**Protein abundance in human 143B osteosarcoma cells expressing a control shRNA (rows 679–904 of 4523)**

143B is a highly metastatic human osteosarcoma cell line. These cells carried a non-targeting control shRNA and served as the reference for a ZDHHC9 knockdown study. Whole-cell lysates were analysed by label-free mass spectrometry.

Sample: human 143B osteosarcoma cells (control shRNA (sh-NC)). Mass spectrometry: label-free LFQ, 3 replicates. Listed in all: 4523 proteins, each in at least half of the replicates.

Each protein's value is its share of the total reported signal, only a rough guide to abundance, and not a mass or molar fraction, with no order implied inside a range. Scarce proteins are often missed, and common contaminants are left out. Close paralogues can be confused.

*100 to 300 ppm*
Gene	Protein name
ABCC4	ATP-binding cassette sub-family C member 4
ACAT2	Acetyl-CoA acetyltransferase, cytosolic
ACTR1A	Alpha-centractin
ACTR2	Actin-related protein 2
ADSL	Adenylosuccinate lyase
ADSS2	Adenylosuccinate synthetase isozyme 2
AGPS	Alkyldihydroxyacetonephosphate synthase, peroxisomal
AHNAK2	Protein AHNAK2
AIFM1	Apoptosis-inducing factor 1, mitochondrial
AIP	AH receptor-interacting protein
AKR1B1	Aldo-keto reductase family 1 member B1
ALDH1B1	Aldehyde dehydrogenase X, mitochondrial
ANXA11	Annexin A11
ANXA7	Annexin A7
AP1G1	AP-1 complex subunit gamma-1
AP2A1	AP-2 complex subunit alpha-1
AP2B1	AP-2 complex subunit beta
AP2M1	AP-2 complex subunit mu
APMAP	Adipocyte plasma membrane-associated protein
APRT	Adenine phosphoribosyltransferase
ARF6	ADP-ribosylation factor 6
ARPC1B	Actin-related protein 2/3 complex subunit 1B
ARPC3	Actin-related protein 2/3 complex subunit 3
ATAD3B	ATPase family AAA domain-containing protein 3B
ATP5MG	ATP synthase F(0) complex subunit g, mitochondrial
ATXN2L	Ataxin-2-like protein
BASP1	Brain acid soluble protein 1
BCAP31	B-cell receptor-associated protein 31
BCLAF1	Bcl-2-associated transcription factor 1
BLM	RecQ-like DNA helicase BLM
BOP1	Ribosome biogenesis protein BOP1
BUB3	Mitotic checkpoint protein BUB3
C11orf68	UPF0696 protein C11orf68
CAPG	Macrophage-capping protein
CAPN2	Calpain-2 catalytic subunit
CAPNS1	Calpain small subunit 1
CBX3	Chromobox protein homolog 3
CD81	CD81 antigen
CDV3	Protein CDV3 homolog
CERS2	Ceramide synthase 2
CHORDC1	Cysteine and histidine-rich domain-containing protein 1
CHUK	Inhibitor of nuclear factor kappa-B kinase subunit alpha
CLDN11	Claudin-11
CMBL	Carboxymethylenebutenolidase homolog
CMPK1	UMP-CMP kinase
CNN2	Calponin-2
CNN3	Calponin-3
COPA	Coatomer subunit alpha
COPB1	Coatomer subunit beta
COPB2	Coatomer subunit beta'
COPS4	COP9 signalosome complex subunit 4
COPS6	COP9 signalosome complex subunit 6
CORO1B	Coronin-1B
COX6C	Cytochrome c oxidase subunit 6C
CRTAP	Cartilage-associated protein
CSNK2A1/CSNK2A3	Casein kinase II subunit alpha
CTSB	Cathepsin B
CYB5R3	NADH-cytochrome b5 reductase 3
CYC1	Cytochrome c1, heme protein, mitochondrial
DCTN2	Dynactin subunit 2
DDB1	DNA damage-binding protein 1
DDX47	Probable ATP-dependent RNA helicase DDX47
DHX15	ATP-dependent RNA helicase DHX15
DIABLO	Diablo IAP-binding mitochondrial protein
DLAT	Dihydrolipoyllysine-residue acetyltransferase component of pyruvate dehydrogenase complex, mitochondrial
DNAJA2	DnaJ homolog subfamily A member 2
DNM1L	Dynamin-1-like protein
DYNC1I2	Cytoplasmic dynein 1 intermediate chain 2
DYNLRB1/DYNLRB2	Dynein light chain roadblock-type 1
EBNA1BP2	Probable rRNA-processing protein EBP2
ECHS1	Enoyl-CoA hydratase, mitochondrial
EGFR	Epidermal growth factor receptor
EHD1	EH domain-containing protein 1
EIF1/EIF1B	Eukaryotic translation initiation factor 1
EIF3C/EIF3CL	Eukaryotic translation initiation factor 3 subunit C
EIF3D	Eukaryotic translation initiation factor 3 subunit D
EIF3L	Eukaryotic translation initiation factor 3 subunit L
EIF6	Eukaryotic translation initiation factor 6
ENSA	Alpha-endosulfine
ETF1	Eukaryotic peptide chain release factor subunit 1
ETFA	Electron transfer flavoprotein subunit alpha, mitochondrial
EWSR1	RNA-binding protein EWS
FAF2	FAS-associated factor 2
FERMT2	Fermitin family homolog 2
FLNC	Filamin-C
G6PD	Glucose-6-phosphate 1-dehydrogenase
GLOD4	Glyoxalase domain-containing protein 4
GNAI3	Guanine nucleotide-binding protein G(i) subunit alpha-3
GPATCH11	G patch domain-containing protein 11
GPS1	COP9 signalosome complex subunit 1
GPX1	Glutathione peroxidase 1
GSPT1	Eukaryotic peptide chain release factor GTP-binding subunit ERF3A
GSR	Glutathione reductase, mitochondrial
HADH	Hydroxyacyl-coenzyme A dehydrogenase, mitochondrial
HDAC2	Histone deacetylase 2
HK2	Hexokinase-2
HNRNPA0	Heterogeneous nuclear ribonucleoprotein A0
HNRNPDL	Heterogeneous nuclear ribonucleoprotein D-like
HSBP1	Heat shock factor-binding protein 1
HSD17B10	3-hydroxyacyl-CoA dehydrogenase type-2
HSDL2	Hydroxysteroid dehydrogenase-like protein 2
HSPA14	Heat shock 70 kDa protein 14
HSPA1A/HSPA1B	Heat shock 70 kDa protein 1A
IFT25	Intraflagellar transport protein 25 homolog
IPO4	Importin-4
IQGAP1	Ras GTPase-activating-like protein IQGAP1
ITGA2	Integrin alpha-2
ITGAV	Integrin alpha-V
KEAP1	Kelch-like ECH-associated protein 1
KRAS	GTPase KRas
LSM3	U6 snRNA-associated Sm-like protein LSm3
LSM4	U6 snRNA-associated Sm-like protein LSm4
MAP1B	Microtubule-associated protein 1B
MARCKSL1	MARCKS-related protein
MCM2	DNA replication licensing factor MCM2
MON2	Protein MON2 homolog
MRPL14	Large ribosomal subunit protein uL14m
MRPL39	Large ribosomal subunit protein mL39
MRPL9	Large ribosomal subunit protein bL9m
MSH2	DNA mismatch repair protein Msh2
MTDH	Protein LYRIC
MYDGF	Myeloid-derived growth factor
NAA15	N-alpha-acetyltransferase 15, NatA auxiliary subunit
NCKAP1	Nck-associated protein 1
NDUFA9	NADH dehydrogenase [ubiquinone] 1 alpha subcomplex subunit 9, mitochondrial
NDUFB11	NADH dehydrogenase [ubiquinone] 1 beta subcomplex subunit 11, mitochondrial
NDUFS1	NADH-ubiquinone oxidoreductase 75 kDa subunit, mitochondrial
NIF3L1	NIF3-like protein 1
NOP2	28S rRNA (cytosine(4447)-C(5))-methyltransferase
NOP56	Nucleolar protein 56
NOP58	Nucleolar protein 58
NPM3	Nucleoplasmin-3
NSUN4	5-cytosine rRNA methyltransferase NSUN4
NUDT5	ADP-sugar pyrophosphatase
OAT	Ornithine aminotransferase, mitochondrial
PABPC4	Polyadenylate-binding protein 4
PAK2	Serine/threonine-protein kinase PAK 2
PARP4	Protein mono-ADP-ribosyltransferase PARP4
PDAP1	28 kDa heat- and acid-stable phosphoprotein
PDCD4	Programmed cell death protein 4
PDHA1	Pyruvate dehydrogenase E1 component subunit alpha, somatic form, mitochondrial
PDLIM1	PDZ and LIM domain protein 1
PDLIM5	PDZ and LIM domain protein 5
PDLIM7	PDZ and LIM domain protein 7
PFDN4	Prefoldin subunit 4
PFDN5	Prefoldin subunit 5
PFKM	ATP-dependent 6-phosphofructokinase, muscle type
PMPCA	Mitochondrial-processing peptidase subunit alpha
PNN	Pinin
PNP	Purine nucleoside phosphorylase
PPP2CA	Serine/threonine-protein phosphatase 2A catalytic subunit alpha isoform
PRKAR2A	cAMP-dependent protein kinase type II-alpha regulatory subunit
PRMT5	Protein arginine N-methyltransferase 5
PROCR	Endothelial protein C receptor
PRPS1	Ribose-phosphate pyrophosphokinase 1
PRTFDC1	Phosphoribosyltransferase domain-containing protein 1
PSAP	Prosaposin
PSIP1	PC4 and SFRS1-interacting protein
PSMB7	Proteasome subunit beta type-7
PSMD1	26S proteasome non-ATPase regulatory subunit 1
PSMD12	26S proteasome non-ATPase regulatory subunit 12
PSMD13	26S proteasome non-ATPase regulatory subunit 13
PSMD6	26S proteasome non-ATPase regulatory subunit 6
PSMD7	26S proteasome non-ATPase regulatory subunit 7
QARS1	Glutamine--tRNA ligase
RAB10	Ras-related protein Rab-10
RAB1A	Ras-related protein Rab-1A
RAD23A	UV excision repair protein RAD23 homolog A
RALA	Ras-related protein Ral-A
RBM12	RNA-binding protein 12
RBM39	RNA-binding protein 39
RCC2	Protein RCC2
RDX	Radixin
RECQL	ATP-dependent DNA helicase Q1
RPA3	Replication protein A 14 kDa subunit
RPS24	Small ribosomal subunit protein eS24
RRBP1	Ribosome-binding protein 1
RSL1D1	Ribosomal L1 domain-containing protein 1
RTRAF	RNA transcription, translation and transport factor protein
SAP18	Histone deacetylase complex subunit SAP18
SCRN1	Secernin-1
SDHB	Succinate dehydrogenase [ubiquinone] iron-sulfur subunit, mitochondrial
SEC13	Protein SEC13 homolog
SF3A1	Splicing factor 3A subunit 1
SF3B2	Splicing factor 3B subunit 2
SF3B3	Splicing factor 3B subunit 3
SLC25A3	Solute carrier family 25 member 3
SMC3	Structural maintenance of chromosomes protein 3
SMC4	Structural maintenance of chromosomes protein 4
SNRNP200	U5 small nuclear ribonucleoprotein 200 kDa helicase
SORD	Sorbitol dehydrogenase
SRP68	Signal recognition particle subunit SRP68
SRRM2	Serine/arginine repetitive matrix protein 2
SRSF9	Serine/arginine-rich splicing factor 9
STOML2	Stomatin-like protein 2, mitochondrial
STRBP	Spermatid perinuclear RNA-binding protein
SUMO1	Small ubiquitin-related modifier 1
TARDBP	TAR DNA-binding protein 43
TBCD	Tubulin-specific chaperone D
TCEA1	Transcription elongation factor A protein 1
TCOF1	Treacle protein
TFAM	Transcription factor A, mitochondrial
TFRC	Transferrin receptor protein 1
TIMM44	Mitochondrial import inner membrane translocase subunit TIM44
TMA16	Translation machinery-associated protein 16
TMEM109	Voltage-gated monoatomic cation channel TMEM109
TMX1	Thioredoxin-related transmembrane protein 1
TOMM22	Mitochondrial import receptor subunit TOM22 homolog
TOMM40	Mitochondrial import receptor subunit TOM40 homolog
TOP2A	DNA topoisomerase 2-alpha
TRAP1	Heat shock protein 75 kDa, mitochondrial
TRIM28	Transcription intermediary factor 1-beta
TRMT6	tRNA (adenine(58)-N(1))-methyltransferase non-catalytic subunit TRM6
TTC4	Tetratricopeptide repeat protein 4
TXNL4A	Thioredoxin-like protein 4A
U2AF1	Splicing factor U2AF 35 kDa subunit
UBA1	Ubiquitin-like modifier-activating enzyme 1
UBA2	SUMO-activating enzyme subunit 2
UBAP2L	Ubiquitin-associated protein 2-like
UBE2K	Ubiquitin-conjugating enzyme E2 K
UBQLN2	Ubiquilin-2
UPP1	Uridine phosphorylase 1
WBP11	WW domain-binding protein 11
WDR77	Methylosome protein WDR77
XPO5	Exportin-5
YWHAH	14-3-3 protein eta